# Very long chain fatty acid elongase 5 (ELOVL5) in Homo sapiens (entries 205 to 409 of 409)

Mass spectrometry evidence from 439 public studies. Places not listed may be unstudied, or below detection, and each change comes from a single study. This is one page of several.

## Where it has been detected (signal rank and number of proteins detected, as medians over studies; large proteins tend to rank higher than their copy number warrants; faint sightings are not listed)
  SW1990 cells [no. 3900 of 7000 (1 study)]
  SK-N-BE(2) cells (Homo sapiens with Human alphaherpesvirus 3) [no. 3500 of 5600 (1 study)]
  LS174T cells [no. 3600 of 6000 (1 study)]
  valve interstitial cells [no. 4100 of 7600 (1 study)]
  A549-ACE2 cells [no. 3400 of 5100 (1 study)]
  colorectal tumor [no. 4300 of 8000 (2 studies, 2000 to 6600)]
  lung endothelial cells [no. 4400 of 8500 (1 study)]
  KBM-7 cells [no. 4200 of 7500 (1 study)]
  mesangial cells [no. 4000 of 6800 (1 study)]
  EA.hy926 cells [no. 4300 of 7900 (2 studies, 2700 to 5900)]
  KM12C cells [no. 4000 of 6800 (1 study)]
  MOLT-4 cells [no. 3500 of 5000 (1 study)]
  MV4-11 cells [no. 4200 of 7400 (3 studies, 1600 to 4400)]
  A549 cells (Homo sapiens with Influenza B virus) [no. 3600 of 5300 (1 study)]
  articular chondrocytes [no. 4200 of 7200 (1 study)]
  KYSE-270 cells [no. 4500 of 8300 (1 study)]
  DKFZ-BT66 cells [no. 3800 of 5700 (1 study)]
  H4 cells [no. 3600 of 5100 (1 study)]
  293T cells (Homo sapiens with Severe acute respiratory syndrome coronavirus 2) [no. 4400 of 7600 (1 study)]
  RS4;11 cells [no. 3800 of 5800 (1 study)]
  KM12SM cells [no. 4100 of 6700 (1 study)]
  foreskin fibroblasts [no. 4300 of 7200 (1 study)]
  NB4 cells [no. 3900 of 6000 (1 study)]
  A549-hACE2 cells (Homo sapiens with Severe acute respiratory syndrome coronavirus 2) [no. 4200 of 6700 (1 study)]
  THP-1 cells [no. 4100 of 6500 (2 studies, 4100 to 4200)]
  KG-1a cells [no. 4000 of 6000 (1 study)]
  endothelial colony forming cells [no. 4700 of 8300 (1 study)]
  A549-hACE2 cells [no. 4200 of 6700 (1 study)]
  ovarian tumor [no. 4900 of 8900 (1 study)]
  SKM-1 cells [no. 4100 of 6000 (1 study)]
  PLB-985 cells [no. 4000 of 5900 (1 study)]
  proximal tubular epithelial cells [no. 4200 of 6400 (1 study)]
  cardiac endothelial cells [no. 4900 of 8400 (1 study)]
  MDA-MB-468 cells [no. 5500 of 11000 (1 study)]
  breast [no. 4500 of 7300 (1 study)]
  OV81.2 cells [no. 4500 of 7200 (1 study)]
  bone marrow mesenchymal stromal cells [no. 4100 of 5800 (1 study)]
  TT cells [no. 4800 of 8100 (1 study)]
  HFFF2 cells (Homo sapiens with Human betaherpesvirus 5) [no. 4400 of 6800 (1 study)]
  lung [no. 5100 of 8800 (1 study)]
  ovarian clear cell carcinoma cells [no. 4200 of 6100 (1 study)]
  Flp-In 293 cells [no. 4800 of 7700 (1 study)]
  293T cells [no. 4700 of 7600 (1 study)]
  HaCaT cells [no. 5200 of 9000 (2 studies, 5000 to 5300)]
  HMy2.C1R cells [no. 4800 of 7700 (1 study)]
  Ishikawa cells [no. 4600 of 6800 (1 study)]
  synovial membrane [no. 4600 of 7000 (1 study)]
  hESC-derived organoids [no. 4700 of 7200 (1 study)]
  fibroblasts (Homo sapiens with Murine respirovirus) [no. 4800 of 7300 (1 study)]
  pericytes (Homo sapiens with Human immunodeficiency virus 1 with Severe acute respiratory syndrome coronavirus 2) [no. 4500 of 6500 (1 study)]
  iPSC-derived neural cells [no. 5100 of 8300 (1 study)]
  MCF10A cells [no. 4900 of 7400 (3 studies, 3200 to 5200)]
  H441 cells [no. 5000 of 7600 (1 study)]
  placenta barrier model [no. 4900 of 7000 (1 study)]
  BT-549 cells [no. 5200 of 7500 (1 study)]
  LP-1 cells [no. 5600 of 8100 (1 study)]
  lymphoma cell lines [no. 6100 of 9100 (1 study)]
  SW1463 cells [no. 5900 of 8600 (1 study)]
  embryoid bodies [no. 6400 of 9500 (1 study)]
  1321N1 cells [no. 7200 of 11000 (1 study)]
  LS180 cells [no. 7500 of 11000 (1 study)]
  SK-MEL-28 cells [no. 7600 of 11000 (1 study)]

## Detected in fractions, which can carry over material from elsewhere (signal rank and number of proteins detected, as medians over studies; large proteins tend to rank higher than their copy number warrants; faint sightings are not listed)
  Jurkat cells, SMA-resistant membranes [no. 100 of 1500 (1 study)]
  HEK293 cells, polysome fractions 9-10 [no. 300 of 2900 (1 study)]
  HEK293 cells, polysome fractions 11-20 [no. 280 of 2300 (1 study)]
  glioblastoma cells, mitochondria-associated membranes [no. 610 of 7500 (1 study)]
  K562 cells, mitochondria insoluble fraction [no. 420 of 2700 (1 study)]
  adipocytes, mitochondria [no. 430 of 2000 (1 study)]
  PNT2 cells, membranes [no. 590 of 3000 (1 study)]
  apoptotic bodies, extracellular vesicles [no. 550 of 2200 (1 study)]
  NB-EBC1 cells, plasma membrane [no. 850 of 5000 (1 study)]
  induced pluripotent stem cells, mitochondria-enriched membranes [no. 700 of 3300 (1 study)]
  IMR-5 cells, plasma membrane [no. 880 of 4500 (1 study)]
  K562 cells, mitochondria soluble fraction [no. 630 of 2200 (1 study)]
  SK-N-BE(2)-C cells, plasma membrane [no. 970 of 4900 (1 study)]
  KG-1a cells, SMA-resistant membranes [no. 730 of 2700 (1 study)]
  neuroblastoma xenograft, plasma membrane [no. 940 of 4300 (1 study)]
  HEK293T cells, mitochondria [no. 820 of 2900 (1 study)]
  SK-N-AS cells, plasma membrane [no. 1000 of 4400 (1 study)]
  rhabdomyosarcoma cells, membranes [no. 1000 of 4500 (1 study)]
  myoblasts, membranes [no. 880 of 3000 (1 study)]
  Kelly cells, plasma membrane [no. 930 of 3400 (1 study)]
  NGP cells, plasma membrane [no. 1200 of 5500 (1 study)]
  HEK293 cells, mitochondria [no. 1400 of 7000 (2 studies, 940 to 1900)]
  SH-SY5Y cells, plasma membrane [no. 1200 of 4600 (1 study)]
  metastatic melanoma tissue, extracellular vesicles [no. 1700 of 6000 (1 study)]

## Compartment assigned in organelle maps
  endoplasmic reticulum [Flp-In 293 cells, liver, HEK293 cells, SGBS adipocytes, iNeurons, A549 cells]
  endoplasmic reticulum, including peroxisome [NCI-H322 cells, U251 cells]

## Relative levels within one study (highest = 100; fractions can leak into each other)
  pleura cancer cell lines 100, thyroid cancer cells 87, biliary tract cancer cell lines 80, upper aerodigestive tract cancer cell lines 74, down to stomach cancer cell lines 17
  BT-549 cells 100, HCC1954 cells 70, HCC70 cells 58, HCC1569 cells 53, down to SK-BR-3 cells 25
  MDA-MB-157 cells 100, HCC1419 cells 78, HCC38 cells 75, HCC1143 cells 70, down to BT-20 cells 47
  induced pluripotent stem cells 100, HT-29 cells 8, RKO cells 4
  KG-1 cells 100, U-937 cells 87, UT-7 cells 84, HL-60 cells 81, down to MV4-11 cells 9
  SH-4 cells 100, RPMI-7951 cells 60, SK-MEL-3 cells 57, SK-MEL-1 cells 45, down to A375 cells 12
  HPB-ALL cells 100, MOLT-4 cells 77, MOLT-16 cells 76, COG-LL-332h cells 73, down to Kasumi-10 cells 23
  SU.86.86 cells 100, KYSE-270 cells 67, TT cells 54, COR-L24 cells 30
  PNT2 cells membranes 100, SK-BR-3 cells membranes 17, Caco-2 cells membranes 12
  Jurkat cells 100, CAL-33 cells 50, SK-N-AS cells 30, HEK293T cells 21
  HLE cells 100, PLC/PRF/5 cells 70, HLF cells 63, PH5CH hepatocytes 60, down to Huh7 cells 33
  Jurkat cells 100, NCI-H1975 cells 88, A431 cells 84, SK-MEL-2 cells 74, down to MCF7 cells 15
  U2OS cells 100, GAMG cells 72, Jurkat cells 36, LNCaP cells 33, down to HEK293 cells 13
  HLE cells 100, PLC/PRF/5 cells 70, HLF cells 63, PH5CH cells 60, down to PH5CM-LTb1 cells 27
  SH-SY5Y cells 100, NBL-S cells 66, NLF cells 49
  ES-2 cells 100, CaOV3 cells 93, SK-OV-3 cells 84, JHOC-5 cells 83, down to KURAMOCHI cells 8
  fractions of MDA-MB-231 cells: motile vesicles 100, blebbisomes 51, large extracellular vesicles 49, small extracellular vesicles 2

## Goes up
  dBET6-resistant vs parental, in human A1847 ovarian cancer cells: 1.6x (n=4)
  thalidomide-degrader-resistant vs parental, in human A1847 ovarian cancer cells: 2.2x (n=4)
  DZNep vs vehicle, mock-infected, in human A549-ACE2 cells: quantified only in mock DZNep (n=4)
  DZNep vs vehicle, SARS-CoV-2 infected, in human A549-ACE2 cells: 1.8x (n=4)
  osteogenic induction for 14 days vs growth medium (day 0), mock control cells, in human ASC/TERT1 adipose-derived mesenchymal stem cells carrying an empty vector: 3.7x (n=3)
  EBV infection (2 days) vs uninfected, in primary B cells isolated from human peripheral blood and cultured: 1.5x (n=3)
  20 µM E2 vs untreated, in human BT474 breast cancer cells: 6.1x (n=4)
  BT-549 triple-negative breast cancer cells vs non-tumorigenic MCF-10A cells, in human BT-549 breast cancer cells vs human MCF-10A breast epithelial cells: 5.7x (n=9)
  1% O2 vs 20% O2 for 7 days, in primary human coronary artery endothelial cells cultured for 7 days: 1.6x (n=5)
  rosiglitazone vs solvent control, in adipocytes differentiated in culture from stromal vascular fraction cells of human subcutaneous adipose tissue: 11x (n=7)
  auxin-induced UPF1 depletion (18 h) vs DMSO, in human HCT116 cells with auxin-inducible degron-tagged UPF1: 1.6x (n=5)
  auxin-induced UPF1 depletion (24 h) vs DMSO, in human HCT116 cells with auxin-inducible degron-tagged UPF1: 1.5x (n=4)
  AAV5 triple transfection (72 h) vs mock transfection, in human FreeStyle 293-F (HEK293) suspension cells: 2x (n=3)
  iPSC 201B7 vs parental dermal fibroblasts, in human induced pluripotent stem cells 201B7 vs human dermal fibroblasts HDF1388 in culture: 1.7x (n=3)
  CDS2 knockout vs control sgRNA, in human K562 leukemia cells: 1.5x (n=4)
  LNCaP prostate cancer cells vs benign RWPE-1 cells, both in MEM, in human LNCaP prostate cancer cells vs human RWPE-1 benign prostate epithelial cells: 2.1x (n=3)
  10 nM R1881 vs ethanol vehicle, in human LNCaP cells grown in charcoal-stripped serum medium: 3.4x (n=3)
  CL1-5 cell line vs CL1-0 cell line, in membrane proteins from human lung adenocarcinoma cell lines: 3.7x (n=3)
  MDA-MB-231 triple-negative breast cancer cells vs non-tumorigenic MCF-10A cells, in human MDA-MB-231 breast cancer cells vs human MCF-10A breast epithelial cells: 2.3x (n=9)
  radioresistant vs parental (radiosensitive), in human MDA-MB-231 triple-negative breast cancer cells: 1.7x (n=3)
  CAF-induced MDSC vs immature dendritic cells, in monocyte-derived myeloid cells from healthy human blood donors: 3.2x (n=3)
  sotorasib plus JWJ-01-306 vs sotorasib alone (5 days), in human pancreatic ductal adenocarcinoma cells: 1.7x (n=3)
  PC3 prostate cancer cells vs benign RWPE-1 cells, both in MEM, in human PC3 prostate cancer cells vs human RWPE-1 benign prostate epithelial cells: 1.6x (n=3)
  PMA-differentiated M0 macrophages vs undifferentiated THP-1 monocytes, in PMA-differentiated human THP-1 macrophages vs human THP-1 cells: 2.5x (n=3)

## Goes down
  vemurafenib (24 h) vs untreated, in human A375 melanoma cells: 1.7x (n=3)
  Torin vs DMSO, in cultured human cells (FamC set): 1.5x (n=4)
  Torin vs DMSO, in cultured human cells (FamB set): 1.4x (n=4)
  14 days of differentiation (PBS) vs undifferentiated, in human neural stem cells differentiated in culture for 14 days vs human neural stem cells in culture: 2.5x (n=3)
  embryoid bodies vs iPSCs, in embryoid bodies differentiated from human hi12 iPSCs vs human hi12 induced pluripotent stem cells: 1.9x (n=3)
  5 µM FRB44 vs untreated, in patient-derived GNS166 glioma stem cells cultured as adherent neural stem cell cultures: 1.7x (n=4)
  YRDC knockdown vs control knockdown, both in high threonine medium, in human GSC456 glioblastoma stem cells: 1.3x (n=4)
  ATPAF1, ATPAF2 and FMC1 triple knockout vs wild type, in mitoplasts from human HEK293 cells: 2.1x (n=2)
  chronic heat stress 39 °C for 1 day vs 37 °C, Hsp90β knockout, in human HEK293T cells: 1.5x (n=3)
  NDUFA8 knockout vs wild type, in human HEK293T cells: 1.5x (n=3)
  ATP5PD knockout vs wild type, in human HEK293T cells: 1.6x (n=3)
  Torin2 (24 h) vs DMSO, in human HMC3 microglial cells: 1.6x (n=3)
  PHD2 and GSTP1 double knockout vs control, in human HT29 colorectal cancer cells: 1.6x (n=3)
  dengue virus 2 infection vs mock, in empty-vector control cells, in human Huh7.5 hepatoma cells transduced with lentivirus: 1.7x (n=5)
  Inflachromene (5 days) vs untreated, in proliferative early-passage human IMR90 lung fibroblasts: 2.5x (n=3)
  hydrogen peroxide (2 h, lysed 24 h later) vs untreated, in proliferative early-passage human IMR90 lung fibroblasts: 1.8x (n=3)
  Ngn2-induced neurons (18 days) vs hiPSCs, in human hiPSC-derived Ngn2-induced neurons vs human hiPSCs: 2.5x (n=2)
  day 7 of neuronal induction vs undifferentiated iPSCs, in human iPSC-derived cells carrying doxycycline-inducible NGN2, cultured feeder-free: 2.4x (n=3)
  day 14 of neuronal induction vs undifferentiated iPSCs, in human iPSC-derived cells carrying doxycycline-inducible NGN2, cultured feeder-free: 2x (n=3)
  passage 0 vs day 17 of differentiation, in human induced pluripotent stem cells differentiated into keratinocytes in culture: 1.5x (n=5)
  day 3 of neuronal differentiation vs undifferentiated iPSCs, in human KOLF2.1J iPSCs differentiated into neurons in culture: 1.7x (n=5)
  day 7 of neuronal differentiation vs undifferentiated iPSCs, in human KOLF2.1J iPSCs differentiated into neurons in culture: 1.6x (n=5)
  day 10 of neuronal differentiation vs undifferentiated iPSCs, in human KOLF2.1J iPSCs differentiated into neurons in culture: 2.3x (n=5)
  day 14 of neuronal differentiation vs undifferentiated iPSCs, in human KOLF2.1J iPSCs differentiated into neurons in culture: 2.8x (n=5); this study has 2 more such comparisons
  apical-out suspension culture vs Matrigel culture, both in differentiation medium for 6 days, in human jejunal enteroids derived from adult stem cells: 1.7x (n=4)
  chronic BRAF-inhibitor resistant vs parental, both DMSO-treated, in human K029A melanoma cells: 2.9x (n=3)
  PMA vs untreated, in SNORD127-inactivated cells, in human K562 cells with SNORD127 gene inactivated: 1.6x (n=3)
  day 15 of differentiation vs day 0, wild type, in human LUHMES cells differentiated towards neurons in culture: 2.4x (n=3)
  tamoxifen-resistant (TAMR) vs parental, both serum-starved and unstimulated, in human MCF7 breast cancer cells: 1.5x (n=3)
  long-term estrogen-deprived (LTED) cells in their own estrogen-free medium vs parental cells in normal medium, in human MCF7 breast cancer cells: 1.5x (n=3)
  doxycycline-induced EWSR1-FLI1 knockdown vs untreated, in human MHH-ES-1 Ewing sarcoma cells with doxycycline-inducible EWSR1-FLI1 shRNA: 1.8x (n=3)
  100 nM crenolanib vs DMSO control, in human MOLM-14 acute myeloid leukemia cells: 1.3x (n=3)
  M2a (M-CSF, then IL-4 and IL-13) vs M1 (GM-CSF, then LPS and IFN-γ), in primary human monocyte-derived macrophages differentiated in vitro from blood CD14+ monocytes: quantified only in M1 (n=4)
  M2c (M-CSF, then IL-10) vs M1 (GM-CSF, then LPS and IFN-γ), in primary human monocyte-derived macrophages differentiated in vitro from blood CD14+ monocytes: quantified only in M1 (n=4)
  IFN-γ (48 h) vs no IFN-γ, both with negative control siRNA, in human NCI-H1944 lung adenocarcinoma cells: 1.4x (n=3)
  5 uM brequinar (7 days) vs DMSO, in human PaTu-8902 pancreatic cancer cells: 1.7x (n=3)
  STAU1 knockdown vs control, in human RD embryonal rhabdomyosarcoma cells: 1.6x (n=3)
  doxycycline-induced EWSR1-FLI1 knockdown vs untreated, in human RD-ES Ewing sarcoma cells with doxycycline-inducible EWSR1-FLI1 shRNA: 1.8x (n=3)
  10 µM TBBPA vs DMSO (8 days), in in vitro differentiated human SGBS adipocytes: 3.2x (n=4)
  10 µM TCBPA vs DMSO (8 days), in in vitro differentiated human SGBS adipocytes: 2.2x (n=4)
  heterozygous USP7 knockout vs wild type, differentiated, in human SH-SY5Y neuroblastoma cells: 2.6x (n=3)
  doxycycline-induced EWSR1-FLI1 knockdown vs untreated, in human SK-ES-1 Ewing sarcoma cells with doxycycline-inducible EWSR1-FLI1 shRNA: 1.7x (n=3)
  500 nM decitabine vs untreated, in human SKOV3-IP1 ovarian cancer cells: 6.9x (n=3)
  BAP1 overexpression vs control, in trophoblast organoids derived from human trophoblast stem cells: 1.7x (n=3)
  TA shRNA knockdown vs no knockdown, both with doxycycline for 9 days, in human WaGa Merkel cell carcinoma cells: 2x (n=3)

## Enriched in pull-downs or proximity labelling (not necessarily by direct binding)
  FLAG-USP19 pull-down vs FLAG-MXRA8 pull-down, in anti-FLAG pull-downs from human HEK293T cells: 2.6x (n=4)
  ER-tag anti-HA IP vs control-tag IP, in human HEK293T cells expressing EMC3-mScarlet epitope-tag constructs: quantified only in ER IP (n=3)
  UltraID-MALT1 wild type vs UltraID-P2A-MALT1 control, in streptavidin pull-downs of biotin-labelled proteins from MALT1-knockout Jurkat cells reconstituted with UltraID constructs: quantified only in UltraID-MALT1 wt (n=3)
  Flag-UBL3 pull-down vs Flag-UBL3 C113/114A mutant pull-down, in anti-FLAG pull-downs from human MDA-MB-231 cells: quantified only in Flag-UBL3 (n=3)
  OB-b3 probe (1 µM) vs null probe (20 µM), in biotin-azide Neutravidin pull-downs of photo-crosslinked probe-labelled proteins from human SJSA-1 cells: 4.3x (n=4)
  OP-1 probe (10 µM) vs null probe (20 µM), in biotin-azide Neutravidin pull-downs of photo-crosslinked probe-labelled proteins from human SJSA-1 cells: 3x (n=4)
  PP-2 probe (5 µM) vs null probe (20 µM), in biotin-azide Neutravidin pull-downs of photo-crosslinked probe-labelled proteins from human SJSA-1 cells: 3.4x (n=4)
  OB-b3 probe vs parent compound OB-b alone, in streptavidin-type (NeutrAvidin) enrichment of probe-labelled proteins from human SJSA-1 cells: quantified only in probe (n=4)
  probe PP-2 vs parent compound without probe, in biotin-neutravidin enrichments of photo-crosslinked, clicked proteins from human SJSA-1 osteosarcoma cells: quantified only in probe (n=4)
  MX2-TurboID fusion vs TurboID released from MX2 (T2A control), no interferon, in streptavidin pull-downs of biotinylated proteins from human U87-MG cells expressing doxycycline-induced MX2 constructs with TurboID: 3.4x (n=4)

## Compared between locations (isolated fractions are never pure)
  primary adipocytes vs stromal vascular fraction, in Homo sapiens: 1.9x higher (n=7)
  density fraction 7 (mitochondria-enriched EVs) vs fraction 4 (endo-lysosomal-enriched EVs), in extracellular vesicles isolated by density gradient from postmortem brain tissue of individuals with Alzheimer's disease: 3.1x higher (n=8)
  membrane/organelle fraction vs cytosol, resting cells, in Homo sapiens CD4+ T cells: 6.5x higher (n=3)
  isolated cerebral vessels vs bulk cortical tissue, in cortical brain tissue of healthy adult humans: 5.9x higher (n=4)
  HepG2 cells vs PH5CH hepatocytes, in Homo sapiens: 1.6x lower (n=3)
  HT-29 cells vs iPSCs, in Homo sapiens: 12x lower (n=3)
  HUVECs vs iPSCs, in Homo sapiens: 2.4x lower (n=3)
  hiPS cells vs HEK293 cells, both carrying inducible KRAB-dCas9, in Homo sapiens: 2.6x higher (n=3)
  KURAMOCHI vs NIHOVCAR3 cells, in Homo sapiens: 3.7x lower (n=6)
  KURAMOCHI vs CAOV3 cells, in Homo sapiens: 12x lower (n=6)
  MoVes vs small EVs, in extracellular vesicles from human MDA-MB-231 breast cancer cells: 62x higher (n=3)
  nucleus vs cytosol, in human neural stem cells: 1.6x higher (n=4)
  hSYN1::dTomato+ neurons vs SOX2::EGFP+ progenitors at day 40, in Homo sapiens: 2.4x lower (n=3)
  RKO cells vs iPSCs, in Homo sapiens: 24x lower (n=3)
  SCC-25 cells vs HSC-6 cells, in Homo sapiens: 1.5x higher (n=3)

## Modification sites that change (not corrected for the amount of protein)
  S283 phosphorylation (Q9NYP7): copanlisib (24 h) vs vehicle control (24 h), in human pancreatic ductal adenocarcinoma cells: 2.3x lower (n=3)
  S283 phosphorylation (Q9NYP7): copanlisib plus subasumstat (24 h) vs vehicle control (24 h), in human pancreatic ductal adenocarcinoma cells: 2.1x lower (n=3)
  S285 phosphorylation (Q9NYP7): HBSS starvation (1 h) vs fed DMEM, in human A549 cells: 1.9x lower (n=6)
  S285 phosphorylation (Q9NYP7): copanlisib (24 h) vs vehicle control (24 h), in human pancreatic ductal adenocarcinoma cells: 1.7x lower (n=3)
  S285 phosphorylation (Q9NYP7): 10 µM ALGERNON (72 h) vs untreated, in human U251 glioblastoma cells: 2.4x higher (n=4)
  T281 phosphorylation (Q9NYP7): 10% serum (10 min) vs untreated, in human ML-1 cells: 5.6x lower (n=4)